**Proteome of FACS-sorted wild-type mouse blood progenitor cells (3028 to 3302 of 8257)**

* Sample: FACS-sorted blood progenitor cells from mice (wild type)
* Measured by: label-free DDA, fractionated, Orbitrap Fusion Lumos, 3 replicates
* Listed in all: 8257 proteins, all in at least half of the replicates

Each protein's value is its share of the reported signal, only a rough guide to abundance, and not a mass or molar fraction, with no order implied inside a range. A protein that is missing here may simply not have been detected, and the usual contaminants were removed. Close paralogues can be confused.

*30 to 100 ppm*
* Aagab, Alpha- and gamma-adaptin-binding protein p34
* Abraxas2, BRISC complex subunit Abraxas 2
* Acadsb, Short/branched chain specific acyl-CoA dehydrogenase, mitochondrial
* Actbl2, Beta-actin-like protein 2
* Adam17, Disintegrin and metalloproteinase domain-containing protein 17
* Afg3l1, Mitochondrial inner membrane m-AAA protease component AFG3L1
* Aftph, Aftiphilin
* Alox5ap, Arachidonate 5-lipoxygenase-activating protein
* Ankrd27, Ankyrin repeat domain-containing protein 27
* Apoe, Apolipoprotein E
* Arf4, ADP-ribosylation factor 4
* Arid4a, AT-rich interactive domain-containing protein 4A
* Arl2, ADP-ribosylation factor-like protein 2
* Armc8, Armadillo repeat-containing protein 8
* Atg3, Ubiquitin-like-conjugating enzyme ATG3
* Atg4b, Cysteine protease ATG4B
* Atl2, Atlastin-2
* Atp1a3, Sodium/potassium-transporting ATPase subunit alpha-3
* Atp5mj, ATP synthase F(0) complex subunit j, mitochondrial
* Bag1, BAG family molecular chaperone regulator 1
* Bckdha, 2-oxoisovalerate dehydrogenase subunit alpha, mitochondrial
* Bcr, Breakpoint cluster region protein
* Bnip1, Vesicle transport protein SEC20
* Brd1, Bromodomain-containing protein 1
* Bri3bp, BRI3-binding protein
* Brk1, Protein BRICK1
* Capns1, Calpain small subunit 1
* Casp1, Caspase-1
* Casp2, Caspase-2
* Ccdc25, Coiled-coil domain-containing protein 25
* Ccna2, Cyclin-A2
* Cdc123, Translation initiation factor eIF2 assembly protein
* Cdca7, Cell division cycle-associated protein 7
* Cdk5rap2, CDK5 regulatory subunit-associated protein 2
* Cebpa, CCAAT/enhancer-binding protein alpha
* Cebpb, CCAAT/enhancer-binding protein beta
* Cenpv, Centromere protein V
* Ciao3, Cytosolic iron-sulfur assembly component 3
* Cmss1, Protein CMSS1
* Cmtm6, CKLF-like MARVEL transmembrane domain-containing protein 6
* Cnpy4, Protein canopy homolog 4
* Comt, Catechol O-methyltransferase
* Cops8, COP9 signalosome complex subunit 8
* Crot, Peroxisomal carnitine O-octanoyltransferase
* Cryzl1, Quinone oxidoreductase-like protein 1
* Cst7, Cystatin-F
* D8Ertd738e, Leydig cell tumor 10 kDa protein homolog
* Ddx49, Probable ATP-dependent RNA helicase DDX49
* Ddx51, ATP-dependent RNA helicase DDX51
* Dlgap5, Disks large-associated protein 5
* Dnaaf5, Dynein axonemal assembly factor 5
* Dnajc10, DnaJ homolog subfamily C member 10
* Dohh, Deoxyhypusine hydroxylase
* Dr1, Protein Dr1
* Dync1li2, Cytoplasmic dynein 1 light intermediate chain 2
* Ehbp1l1, EH domain-binding protein 1-like protein 1
* Eif4a2, Eukaryotic initiation factor 4A-II
* Eif4ebp1, Eukaryotic translation initiation factor 4E-binding protein 1
* Elf1, ETS-related transcription factor Elf-1
* Elf2, ETS-related transcription factor Elf-2
* Erbin, Erbin
* Ercc3, General transcription and DNA repair factor IIH helicase/translocase subunit XPB
* Ergic1, Endoplasmic reticulum-Golgi intermediate compartment protein 1
* Eri1, 3'-5' exoribonuclease 1
* Ermp1, Endoplasmic reticulum metallopeptidase 1
* Evl, Ena/VASP-like protein
* Exoc1, Exocyst complex component 1
* Exoc2, Exocyst complex component 2
* Exoc3, Exocyst complex component 3
* Exoc8, Exocyst complex component 8
* Fbxo22, F-box only protein 22
* Flnc, Filamin-C
* Flt3, Receptor-type tyrosine-protein kinase FLT3
* Fndc3a, Fibronectin type-III domain-containing protein 3A
* Fyb1, FYN-binding protein 1
* Gaa, Lysosomal alpha-glucosidase
* Galnt1, Polypeptide N-acetylgalactosaminyltransferase 1
* Get4, Golgi to ER traffic protein 4 homolog
* Gfm2, Ribosome-releasing factor 2, mitochondrial
* Gipc1, PDZ domain-containing protein GIPC1
* Glmn, Glomulin
* Gltp, Glycolipid transfer protein
* Gm45927, Secretory carrier-associated membrane protein
* Gmpr, GMP reductase 1
* Gna13, Guanine nucleotide-binding protein subunit alpha-13
* Gng12, Guanine nucleotide-binding protein G(I)/G(S)/G(O) subunit gamma-12
* Gng2, Guanine nucleotide-binding protein G(I)/G(S)/G(O) subunit gamma-2
* Gnl1, Guanine nucleotide-binding protein-like 1
* Gnl3l, Guanine nucleotide-binding protein-like 3-like protein
* Golph3, Golgi phosphoprotein 3
* Gopc, Golgi-associated PDZ and coiled-coil motif-containing protein
* Grb10, Growth factor receptor-bound protein 10
* Gse1, Genetic suppressor element 1
* Gtf3c2, General transcription factor 3C polypeptide 2
* Gtpbp2, GTP-binding protein 2
* H2-D1, H-2 class I histocompatibility antigen, D-B alpha chain
* Herc1, HECT-type E3 ubiquitin transferase
* Herc2, E3 ubiquitin-protein ligase HERC2
* Hltf, Helicase-like transcription factor
* Hmmr, Hyaluronan mediated motility receptor
* Ifi35, Interferon-induced 35 kDa protein homolog
* Igfbp4, Insulin-like growth factor-binding protein 4
* Igsf6, Immunoglobulin superfamily member 6
* Inpp1, Inositol polyphosphate 1-phosphatase
* Ints6, Integrator complex subunit 6
* Irgm1, Immunity-related GTPase family M protein 1
* Itpr1, Inositol 1,4,5-trisphosphate-gated calcium channel ITPR1
* Itpr2, Inositol 1,4,5-trisphosphate-gated calcium channel ITPR2
* Jarid2, Protein Jumonji
* Kdm3a, Lysine-specific demethylase 3A
* Klhl9, Kelch-like protein 9
* Lamtor2, Ragulator complex protein LAMTOR2
* Lars2, Probable leucine--tRNA ligase, mitochondrial
* Llph, Protein LLP homolog
* Ltv1, Protein LTV1 homolog
* Madd, MAP kinase-activating death domain protein
* Man2a1, Alpha-mannosidase 2
* Man2b2, Epididymis-specific alpha-mannosidase
* Map3k20, Mitogen-activated protein kinase kinase kinase 20
* Max, Protein max
* Mcu, Calcium uniporter protein, mitochondrial
* Med12, Mediator of RNA polymerase II transcription subunit 12
* Med14, Mediator of RNA polymerase II transcription subunit 14
* Med15, Mediator of RNA polymerase II transcription subunit 15
* Med8, Mediator of RNA polymerase II transcription subunit 8
* Mettl1, tRNA (guanine-N(7)-)-methyltransferase
* Mfn1, Mitofusin-1
* Mios, GATOR2 complex protein MIOS
* Mlkl, Mixed lineage kinase domain-like protein
* Morf4l2, Mortality factor 4-like protein 2
* Mrpl20, Large ribosomal subunit protein bL20m
* Mrpl21, Large ribosomal subunit protein bL21m
* Mrpl22, Large ribosomal subunit protein uL22m
* Mrpl30, Large ribosomal subunit protein uL30m
* Mrpl43, Large ribosomal subunit protein mL43
* Mrpl47, Large ribosomal subunit protein uL29m
* Mrpl9, Large ribosomal subunit protein bL9m
* Mrps10, Small ribosomal subunit protein uS10m
* Mrps15, Small ribosomal subunit protein uS15m
* Mrps18b, Small ribosomal subunit protein mS40
* Mrps2, Small ribosomal subunit protein uS2m
* Mrps6, Small ribosomal subunit protein bS6m
* Mta3, Metastasis-associated protein MTA3
* Mtpap, Poly(A) RNA polymerase, mitochondrial
* Naa16, N-alpha-acetyltransferase 16, NatA auxiliary subunit
* Nacc1, Nucleus accumbens-associated protein 1
* Naga, Alpha-N-acetylgalactosaminidase
* Nbn, Nibrin
* Ncapg2, Condensin-2 complex subunit G2
* Ncbp3, Nuclear cap-binding protein subunit 3
* Nck1, SH2/SH3 adapter protein Nck1
* Ndrg3, Protein NDRG3
* Ndufb11, NADH dehydrogenase [ubiquinone] 1 beta subcomplex subunit 11, mitochondrial
* Necap2, Adaptin ear-binding coat-associated protein 2
* Nfxl1, Nuclear transcription factor, X-box binding-like 1
* Nin, Ninein
* Nol7, U3 small nucleolar RNA-associated protein NOL7
* Nom1, Nucleolar MIF4G domain-containing protein 1
* Ntpcr, Cancer-related nucleoside-triphosphatase homolog
* Nxn, Nucleoredoxin
* Ogfod1, Prolyl 3-hydroxylase OGFOD1
* Orc3, Origin recognition complex subunit 3
* Orc6, Origin recognition complex subunit 6
* Os9, Protein OS-9
* Osbpl11, Oxysterol-binding protein-related protein 11
* Oxr1, Oxidation resistance protein 1
* Pam16, Mitochondrial import inner membrane translocase subunit TIM16
* Patl1, Protein PAT1 homolog 1
* Pcyt1a, Choline-phosphate cytidylyltransferase A
* Pdcd2, Programmed cell death protein 2
* Pdhx, Pyruvate dehydrogenase protein X component, mitochondrial
* Pex3, Peroxisomal biogenesis factor 3
* Pex5, Peroxisomal targeting signal 1 receptor
* Phax, Phosphorylated adapter RNA export protein
* Pigb, GPI alpha-1,2-mannosyltransferase 3
* Pih1d1, PIH1 domain-containing protein 1
* Pip4k2a, Phosphatidylinositol 5-phosphate 4-kinase type-2 alpha
* Plcb3, 1-phosphatidylinositol 4,5-bisphosphate phosphodiesterase beta-3
* Plk1, Serine/threonine-protein kinase PLK1
* Pomgnt2, Protein O-linked-mannose beta-1,4-N-acetylglucosaminyltransferase 2
* Ppil3, Peptidyl-prolyl cis-trans isomerase-like 3
* Ppp1cc, Serine/threonine-protein phosphatase PP1-gamma catalytic subunit
* Ppp3cb, Serine/threonine-protein phosphatase 2B catalytic subunit beta isoform
* Ppp4r3b, Serine/threonine-protein phosphatase 4 regulatory subunit 3B
* Ppt1, Palmitoyl-protein thioesterase 1
* Prkar2a, cAMP-dependent protein kinase type II-alpha regulatory subunit
* Prkra, Interferon-inducible double-stranded RNA-dependent protein kinase activator A
* Prmt7, Protein arginine N-methyltransferase 7
* Prorsd1, Prolyl-tRNA synthetase associated domain-containing protein 1
* Prpf39, Pre-mRNA-processing factor 39
* Psme4, Proteasome activator complex subunit 4
* Psmg3, Proteasome assembly chaperone 3
* Ptges2, Prostaglandin E synthase 2
* Ptgs1, Prostaglandin G/H synthase 1
* Ptp4a2, Protein tyrosine phosphatase type IVA 2
* Q3TQI7, Splicing factor C9orf78 homolog
* Qtrt1, Queuine tRNA-ribosyltransferase catalytic subunit 1
* Rabep2, Rab GTPase-binding effector protein 2
* Rars2, Probable arginine--tRNA ligase, mitochondrial
* Rbm38/Rbm24, RNA-binding protein 38
* Rbm42, RNA-binding protein 42
* Rbm7, RNA-binding protein 7
* Rexo2, Oligoribonuclease, mitochondrial
* Rgs14, Regulator of G-protein signaling 14
* Ric8a, Chaperone Ric-8A
* Rnf113a2, Ring finger protein 113A2
* Rpusd2, Pseudouridylate synthase RPUSD2
* Sars2, Serine--tRNA ligase, mitochondrial
* Scly, Selenocysteine lyase
* Scyl1, N-terminal kinase-like protein
* Setd1a, Histone-lysine N-methyltransferase SETD1A
* Sgpl1, Sphingosine-1-phosphate lyase 1
* Shc1, SHC-transforming protein 1
* Shprh, E3 ubiquitin-protein ligase SHPRH
* Sirt1, NAD-dependent protein deacetylase sirtuin-1
* Slc1a5, Neutral amino acid transporter B(0)
* Smap2, Stromal membrane-associated protein 2
* Smg1, Serine/threonine-protein kinase SMG1
* Smg7, Nonsense-mediated mRNA decay factor SMG7
* Sort1, Sortilin
* Sptlc1, Serine palmitoyltransferase 1
* Srbd1, S1 RNA-binding domain-containing protein 1
* Srpk2, SRSF protein kinase 2
* Stk24, Serine/threonine-protein kinase 24
* Stx12, Syntaxin-12
* Stx7, Syntaxin-7
* Sugp1, SURP and G-patch domain-containing protein 1
* Surf4, Surfeit locus protein 4
* Syf2, Pre-mRNA-splicing factor SYF2
* Syne2, Nesprin-2
* Sypl1, Synaptophysin-like protein 1
* Tab1, TGF-beta-activated kinase 1 and MAP3K7-binding protein 1
* Taf6, Transcription initiation factor TFIID subunit 6
* Taok1, Serine/threonine-protein kinase TAO1
* Tbc1d2b, TBC1 domain family member 2B
* Tbcc, Tubulin-specific chaperone C
* Terf2ip, Telomeric repeat-binding factor 2-interacting protein 1
* Themis2, Protein THEMIS2
* Tle4, Transducin-like enhancer protein 4
* Tm9sf4, Transmembrane 9 superfamily member 4
* Tmed3, Transmembrane emp24 domain-containing protein 3
* Tmx2, Thioredoxin-related transmembrane protein 2
* Tnks, Poly [ADP-ribose] polymerase tankyrase-1
* Tnpo2, Transportin-2
* Tra2a, Transformer-2 protein homolog alpha
* Tradd, Tumor necrosis factor receptor type 1-associated DEATH domain protein
* Trim56, E3 ubiquitin-protein ligase TRIM56
* Trmt5, tRNA (guanine(37)-N(1))-methyltransferase
* Ttc5, Tetratricopeptide repeat protein 5
* Txndc9, Thioredoxin domain-containing protein 9
* Ube2q1, Ubiquitin-conjugating enzyme E2 Q1
* Ube2w, Ubiquitin-conjugating enzyme E2W (putative)
* Ubl7, Ubiquitin-like protein 7
* Ubp1, Upstream-binding protein 1
* Ubqln4, Ubiquilin-4
* Ubr1, E3 ubiquitin-protein ligase UBR1
* Ufd1, Ubiquitin recognition factor in ER-associated degradation protein 1
* Uhrf2, E3 ubiquitin-protein ligase UHRF2
* Uri1, Unconventional prefoldin RPB5 interactor
* Usp3, Ubiquitin carboxyl-terminal hydrolase 3
* Vps16, Vacuolar protein sorting-associated protein 16 homolog
* Vps51, Vacuolar protein sorting-associated protein 51 homolog
* Xrcc5, X-ray repair cross-complementing protein 5
* Yeats2, YEATS domain-containing protein 2
* Zc3h6, Zinc finger CCCH domain-containing protein 6
* Zc3hav1l, Zinc finger CCCH-type antiviral protein 1-like
* Zfp217, Zinc finger protein 217
* Zfp36l2, mRNA decay activator protein ZFP36L2
* Zmat2, Zinc finger matrin-type protein 2
* Zmiz1, Zinc finger MIZ domain-containing protein 1
* Znf687, Zinc finger protein 687
* Znf706, Zinc finger protein 706
* Znhit6, Box C/D snoRNA protein 1
* Zwilch, Protein zwilch homolog
* Zzef1, Zinc finger ZZ-type and EF-hand domain-containing protein 1